# Serpina3l – Serine protease inhibitor A3L in Rattus norvegicus

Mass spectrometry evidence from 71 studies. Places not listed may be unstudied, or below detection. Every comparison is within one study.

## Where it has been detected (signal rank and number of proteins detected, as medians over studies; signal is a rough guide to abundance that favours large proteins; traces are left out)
bronchoalveolar lavage fluid: #10 of 470 (1 study)
urine: #28 of 1900 (1 study)
cerebrospinal fluid: #19 of 730 (2 studies, 17 to 21)
blood plasma: #22 of 230 (3 studies, 15 to 35)
lung: #110 of 5100 (3 studies, 64 to 150)
submandibular gland: #130 of 4700 (1 study)
testis: #140 of 3000 (4 studies, 79 to 970)
skin: #79 of 780 (1 study)
intestinal fluid: #66 of 480 (1 study)
blood: #130 of 1400 (1 study)
trigeminal ganglion: #380 of 4800 (1 study)
periodontal ligament: #140 of 600 (1 study)
heart left ventricle: #330 of 3000 (4 studies, 150 to 430)
heart: #350 of 3100 (10 studies, middle half 280 to 500)
neurointermediate lobe of pituitary: #580 of 7400 (2 studies, 540 to 620)
spleen: #350 of 2600 (1 study)
liver: #370 of 2800 (11 studies, middle half 300 to 620)
prostate: #440 of 3900 (1 study)
muscle: #280 of 1400 (1 study)
kidney: #460 of 4000 (6 studies, 320 to 1600)
cochlea: #340 of 2000 (1 study)
skeletal muscle: #390 of 2600 (2 studies, 180 to 590)
gastrocnemius muscle: #160 of 400 (1 study)
right ventricle: #280 of 1000 (1 study)
visual cortex: #560 of 1900 (1 study)
heart ventricle: #600 of 2100 (1 study)
heart primordium: #1200 of 7200 (1 study)
primitive heart tube: #1200 of 7100 (1 study)
cerebellum molecular layer: #1100 of 5100 (1 study)
cerebellar white matter: #1100 of 4900 (1 study)
brain: #880 of 2800 (5 studies, 770 to 5200)
lateral septum: #1100 of 3800 (1 study)
primary hepatocytes: #870 of 2200 (1 study)
medial prefrontal cortex: #1300 of 4500 (1 study)
plantaris muscle: #780 of 1100 (1 study)
biotube graft: #990 of 1600 (1 study)
spinal cord: #2000 of 5600 (4 studies, 740 to 3400)
frontal cortex: #2000 of 5800 (2 studies, 1600 to 2500)
hippocampus: #2200 of 5600 (5 studies, 1200 to 4400)
ovary: #1500 of 2300 (1 study)
medial amygdala: #2400 of 4500 (1 study)
nucleus accumbens: #2800 of 5900 (2 studies, 2400 to 3200)
bone marrow mesenchymal stromal cells: #4200 of 7300 (1 study)

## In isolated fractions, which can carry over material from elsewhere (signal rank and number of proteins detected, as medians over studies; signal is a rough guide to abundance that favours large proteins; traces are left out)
urine, extracellular vesicles: #12 of 410 (1 study)
primary hepatocytes, culture medium: #23 of 720 (1 study)
blood plasma, depleted of abundant proteins: #22 of 270 (3 studies, 11 to 45)
NR8383 macrophages, culture medium: #76 of 540 (1 study)
BxPC-3 cells, extracellular vesicles (Homo sapiens with Rattus norvegicus): #110 of 960 (1 study)
liver, microsomes: #490 of 5400 (1 study)

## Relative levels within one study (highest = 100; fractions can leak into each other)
heart 100, lung 68, testis 52, skeletal muscle 49, down to brain 5
lung 100, skeletal muscle 26, kidney 15, testis 14
testis 100, liver 64, kidney 49, brain 22

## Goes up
hearts of young Sprague-Dawley rats, males and females pooled; doxorubicin vs saline: 1.7x (n=6)
left ventricular myocardium of adult male Sprague-Dawley rats; 4 h after 13.5 min ischemia-reperfusion vs early time point, without preconditioning: 2x (n=8)
ventricular heart tissue of 3-week-old rats; Rbm20 knockout vs wild type: 2.7x (n=8)
liver of adult female Wistar rats; pregnancy (day 18 of gestation) vs non-pregnant: 1.5x (n=7)
lung tissue of rats; 6 h after oleic acid vs before treatment: 3.9x (n=3)
lung tissue of rats; 24 h after oleic acid vs before treatment: 2.1x (n=3)
spinal cord of adult Sprague-Dawley rats; cryoapplication spinal cord injury site vs intact (15 h): 6.5x (n=2)

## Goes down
blood serum of adult rats; Walker 256 tumour-bearing vs healthy control, both sedentary: 1.7x (n=5)
frontal cortex of 40-week-old rats; spontaneously hypertensive vs Wistar Kyoto rats, both 40 weeks old: quantified only in WKY 40 wk (n=4)
heart tissue of about 20-week-old ZSF1 rats fed a Purina diet; ZSF1 obese (HFpEF) vs ZSF1 lean: 3x (n=3)
liver of rats; ZSF1 obese HFpEF vs WKY control: 3.8x (n=5)

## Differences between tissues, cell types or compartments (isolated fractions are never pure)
Rattus norvegicus; brain vs liver: 3.5x lower (n=3)
femoral bone tissue of rats; defect callus with scaffold vs contralateral bone, non-diabetic rats, 21 days: 2.1x higher (n=4)
femoral bone tissue of rats; defect callus with scaffold vs contralateral bone, diabetic rats, 21 days: 1.7x higher (n=4)
Rattus norvegicus; kidney vs lung: 3x lower (n=8, technical repeats)
Rattus norvegicus; liver vs brain: 5x higher (n=8, technical repeats)
Rattus norvegicus; lung vs kidney: 6.3x higher (n=4)
Rattus norvegicus; leg muscle vs kidney: 1.9x higher (n=4)